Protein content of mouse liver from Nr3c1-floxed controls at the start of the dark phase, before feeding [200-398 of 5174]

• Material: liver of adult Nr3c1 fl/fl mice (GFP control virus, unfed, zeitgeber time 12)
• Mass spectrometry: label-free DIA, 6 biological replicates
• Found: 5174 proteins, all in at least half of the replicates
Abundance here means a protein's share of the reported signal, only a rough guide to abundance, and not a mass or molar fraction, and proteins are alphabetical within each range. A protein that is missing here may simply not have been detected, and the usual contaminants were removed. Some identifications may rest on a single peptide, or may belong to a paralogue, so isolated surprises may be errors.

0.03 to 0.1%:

| Symbol | Protein |
| --- | --- |
| Aadac | Arylacetamide deacetylase |
| Abat | 4-aminobutyrate aminotransferase, mitochondrial |
| Acaa1a | 3-ketoacyl-CoA thiolase A, peroxisomal |
| Acads | Short-chain specific acyl-CoA dehydrogenase, mitochondrial |
| Acat1 | Acetyl-CoA acetyltransferase, mitochondrial |
| Acly | ATP-citrate synthase |
| Aco1 | Cytoplasmic aconitate hydratase |
| Aco2 | Aconitate hydratase, mitochondrial |
| Acox1 | Peroxisomal acyl-coenzyme A oxidase 1 |
| Acsl1 | Long-chain-fatty-acid--CoA ligase 1 |
| Acsl5 | Long-chain-fatty-acid--CoA ligase 5 |
| Actn4 | Alpha-actinin-4 |
| Adk | Adenosine kinase |
| Ado | 2-aminoethanethiol dioxygenase |
| Agxt | Alanine--glyoxylate aminotransferase |
| Agxt2 | Alanine--glyoxylate aminotransferase 2, mitochondrial |
| Ak2 | Adenylate kinase 2, mitochondrial |
| Akap9 | A-kinase anchor protein 9 |
| Akr1c13 | Aldo-keto reductase family 1 member C13 |
| Anxa5 | Annexin A5 |
| Anxa6 | Annexin A6 |
| Aox3 | Aldehyde oxidase 3 |
| Apoe | Apolipoprotein E |
| Aspdh | Aspartate dehydrogenase domain-containing protein |
| Atp1a1 | Sodium/potassium-transporting ATPase subunit alpha-1 |
| Atp5f1d | ATP synthase F(1) complex subunit delta, mitochondrial |
| Atp5po | ATP synthase peripheral stalk subunit OSCP, mitochondrial |
| Bdh1 | D-beta-hydroxybutyrate dehydrogenase, mitochondrial |
| Blvrb | Flavin reductase (NADPH) |
| Bphl | Serine hydrolase BPHL |
| Cbr1 | Carbonyl reductase [NADPH] 1 |
| Cbr3 | Carbonyl reductase [NADPH] 3 |
| Cct6a | T-complex protein 1 subunit zeta |
| Ces1f | Carboxylesterase 1F |
| Cfl1 | Cofilin-1 |
| Comt | Catechol O-methyltransferase |
| Cox6c | Cytochrome c oxidase subunit 6C |
| Cpt1a | Carnitine O-palmitoyltransferase 1, liver isoform |
| Cryz | Quinone oxidoreductase |
| Cyb5b | Cytochrome b5 type B |
| Cyc1 | Cytochrome c1, heme protein, mitochondrial |
| Cyp27a1 | Sterol 26-hydroxylase, mitochondrial |
| Cyp2a12 | Cytochrome P450 2A12 |
| Cyp2a5 | Cytochrome P450 2A5 |
| Cyp2c50 | Cytochrome P450 2C50 |
| Cyp2d26 | Cytochrome P450 2D26 |
| Cyp2f2 | Cytochrome P450 2F2 |
| Cyp3a11 | Cytochrome P450 3A11 |
| Dbi | Acyl-CoA-binding protein |
| Dbt | Lipoamide acyltransferase component of branched-chain alpha-keto acid dehydrogenase complex, mitochondrial |
| Dld | Dihydrolipoyl dehydrogenase, mitochondrial |
| Dnah17 | Dynein axonemal heavy chain 17 |
| Dpys | Dihydropyrimidinase |
| Echdc2 | Enoyl-CoA hydratase domain-containing protein 2, mitochondrial |
| Echs1 | Enoyl-CoA hydratase, mitochondrial |
| Eci1 | Enoyl-CoA delta isomerase 1, mitochondrial |
| Eef1d | Elongation factor 1-delta |
| Eef1g | Elongation factor 1-gamma |
| Eftud2 | 116 kDa U5 small nuclear ribonucleoprotein component |
| Eif4a1 | Eukaryotic initiation factor 4A-I |
| Etfdh | Electron transfer flavoprotein-ubiquinone oxidoreductase, mitochondrial |
| Fasn | Fatty acid synthase |
| Fdps | Farnesyl pyrophosphate synthase |
| Fdx1 | Adrenodoxin, mitochondrial |
| Ftcd | Formimidoyltransferase-cyclodeaminase |
| Gatd3 | Glutamine amidotransferase-like class 1 domain-containing protein 3, mitochondrial |
| Gcdh | Glutaryl-CoA dehydrogenase, mitochondrial |
| Glyat | Glycine N-acyltransferase |
| Gsto1 | Glutathione S-transferase omega-1 |
| Gstt1 | Glutathione S-transferase theta-1 |
| Gulo | L-gulonolactone oxidase |
| H1-0 | Histone H1.0 |
| H1-3 | Histone H1.3 |
| H1-5 | Histone H1.5 |
| Hal | Histidine ammonia-lyase |
| Hbb-b1 | Hemoglobin subunit beta-1 |
| Hint1 | Adenosine 5'-monophosphoramidase HINT1 |
| Hmgcl | Hydroxymethylglutaryl-CoA lyase, mitochondrial |
| Hoga1 | 4-hydroxy-2-oxoglutarate aldolase, mitochondrial |
| Hsd11b1 | 11-beta-hydroxysteroid dehydrogenase 1 |
| Hsd17b10 | 3-hydroxyacyl-CoA dehydrogenase type-2 |
| Hsd17b4 | Peroxisomal multifunctional enzyme type 2 |
| Ivd | Isovaleryl-CoA dehydrogenase, mitochondrial |
| Keg1 | Glycine N-acyltransferase-like protein Keg1 |
| Kif21b | Kinesin-like protein KIF21B |
| Kmo | Kynurenine 3-monooxygenase |
| Kynu | Kynureninase |
| Lap3 | Cytosol aminopeptidase |
| Lgals9 | Galectin-9 |
| Lrrc59 | Leucine-rich repeat-containing protein 59 |
| Maob | Amine oxidase [flavin-containing] B |
| Me1 | NADP-dependent malic enzyme |
| Mgst1 | Microsomal glutathione S-transferase 1 |
| Mif | Macrophage migration inhibitory factor |
| Msn | Moesin |
| Mtch2 | Mitochondrial carrier homolog 2 |
| Mthfd1 | C-1-tetrahydrofolate synthase, cytoplasmic |
| Mtrex | Exosome RNA helicase MTR4 |
| Mttp | Microsomal triglyceride transfer protein large subunit |
| Mup1 | Major urinary protein 1 |
| Mup18/Mup6/Mup11 | Major urinary protein 18 |
| Mylk | Myosin light chain kinase, smooth muscle |
| Nat8f1 | N-acetyltransferase 8F1 |
| Nat8f2 | N-acetyltransferase family 8 member 2 |
| Ndufs1 | NADH-ubiquinone oxidoreductase 75 kDa subunit, mitochondrial |
| Ndufs3 | NADH dehydrogenase [ubiquinone] iron-sulfur protein 3, mitochondrial |
| Nipsnap1 | Protein NipSnap homolog 1 |
| Nup85 | Nuclear pore complex protein Nup85 |
| Pabpc1 | Polyadenylate-binding protein 1 |
| Pcbp2 | Poly(rC)-binding protein 2 |
| Pck1 | Phosphoenolpyruvate carboxykinase, cytosolic [GTP] |
| Pdia3 | Protein disulfide-isomerase A3 |
| Pdia4 | Protein disulfide-isomerase A4 |
| Pdia6 | Protein disulfide-isomerase A6 |
| Pebp1 | Phosphatidylethanolamine-binding protein 1 |
| Pecr | Peroxisomal trans-2-enoyl-CoA reductase |
| Pfn1 | Profilin-1 |
| Pgam2 | Phosphoglycerate mutase 2 |
| Pgm1 | Phosphoglucomutase-1 |
| Pgrmc2 | Membrane-associated progesterone receptor component 2 |
| Phb2 | Prohibitin-2 |
| Pnpo | Pyridoxine-5'-phosphate oxidase |
| Pon1 | Serum paraoxonase/arylesterase 1 |
| Por | NADPH--cytochrome P450 reductase |
| Ppib | Peptidyl-prolyl cis-trans isomerase B |
| Prdx3 | Thioredoxin-dependent peroxide reductase, mitochondrial |
| Ptgfrn | Prostaglandin F2 receptor negative regulator |
| Ptms | Parathymosin |
| Pygm | Glycogen phosphorylase, muscle form |
| Qprt | Nicotinate-nucleotide pyrophosphorylase [carboxylating] |
| Rack1 | Small ribosomal subunit protein RACK1 |
| Ran | GTP-binding nuclear protein Ran |
| Rpl10a | Large ribosomal subunit protein uL1 |
| Rpl11 | Large ribosomal subunit protein uL5 |
| Rpl12 | Large ribosomal subunit protein uL11 |
| Rpl13 | Large ribosomal subunit protein eL13 |
| Rpl13a | Large ribosomal subunit protein uL13 |
| Rpl17 | Large ribosomal subunit protein uL22 |
| Rpl19 | Large ribosomal subunit protein eL19 |
| Rpl23 | Large ribosomal subunit protein uL14 |
| Rpl23a | Large ribosomal subunit protein uL23 |
| Rpl26 | Large ribosomal subunit protein uL24 |
| Rpl28 | Large ribosomal subunit protein eL28 |
| Rpl3 | Large ribosomal subunit protein uL3 |
| Rpl31 | Large ribosomal subunit protein eL31 |
| Rpl35 | Large ribosomal subunit protein uL29 |
| Rpl38 | Large ribosomal subunit protein eL38 |
| Rpl6 | Large ribosomal subunit protein eL6 |
| Rpl7 | Large ribosomal subunit protein uL30 |
| Rpl7a | Large ribosomal subunit protein eL8 |
| Rpl9 | Large ribosomal subunit protein uL6 |
| Rplp1 | Large ribosomal subunit protein P1 |
| Rpn1 | Dolichyl-diphosphooligosaccharide--protein glycosyltransferase subunit 1 |
| Rps11 | Small ribosomal subunit protein uS17 |
| Rps13 | Small ribosomal subunit protein uS15 |
| Rps14 | Small ribosomal subunit protein uS11 |
| Rps15a | Small ribosomal subunit protein uS8 |
| Rps19 | Small ribosomal subunit protein eS19 |
| Rps20 | Small ribosomal subunit protein uS10 |
| Rps25 | Small ribosomal subunit protein eS25 |
| Rps26 | Small ribosomal subunit protein eS26 |
| Rps27 | Small ribosomal subunit protein eS27 |
| Rps3 | Small ribosomal subunit protein uS3 |
| Rps3a | Small ribosomal subunit protein eS1 |
| Rps4x | Small ribosomal subunit protein eS4 |
| Rps5 | Small ribosomal subunit protein uS7 |
| Rps7 | Small ribosomal subunit protein eS7 |
| Rps8 | Small ribosomal subunit protein eS8 |
| Samd9l | Sterile alpha motif domain-containing protein 9-like |
| Sdha | Succinate dehydrogenase [ubiquinone] flavoprotein subunit, mitochondrial |
| Sdhb | Succinate dehydrogenase [ubiquinone] iron-sulfur subunit, mitochondrial |
| Sds | L-serine dehydratase/L-threonine deaminase |
| Sec14l2 | SEC14-like protein 2 |
| Selenbp1 | Methanethiol oxidase |
| Septin1 | Septin-1 |
| Sfn | 14-3-3 protein sigma |
| Shmt1 | Serine hydroxymethyltransferase, cytosolic |
| Slc20a2 | Sodium-dependent phosphate transporter 2 |
| Slc25a1 | Tricarboxylate transport protein, mitochondrial |
| Slc25a20 | Mitochondrial carnitine/acylcarnitine carrier protein |
| Slc27a2 | Long-chain fatty acid transport protein 2 |
| Slc27a5 | Long-chain fatty acid transport protein 5 |
| Snd1 | Staphylococcal nuclease domain-containing protein 1 |
| Spr | Sepiapterin reductase |
| Sucla2 | Succinate--CoA ligase [ADP-forming] subunit beta, mitochondrial |
| Sult1a1 | Sulfotransferase 1A1 |
| Taldo1 | Transaldolase |
| Ttc36 | Tetratricopeptide repeat protein 36 |
| Tuba4a | Tubulin alpha-4A chain |
| Tufm | Elongation factor Tu, mitochondrial |
| Ugdh | UDP-glucose 6-dehydrogenase |
| Ugp2 | UTP--glucose-1-phosphate uridylyltransferase |
| Ugt2a3 | UDP-glucuronosyltransferase 2A3 |
| Uqcrfs1 | Cytochrome b-c1 complex subunit Rieske, mitochondrial |
| Uqcrh | Cytochrome b-c1 complex subunit 6, mitochondrial |
| Urah | 5-hydroxyisourate hydrolase |
| Vcp | Transitional endoplasmic reticulum ATPase |
| Vdac1 | Non-selective voltage-gated ion channel VDAC1 |
| Vim | Vimentin |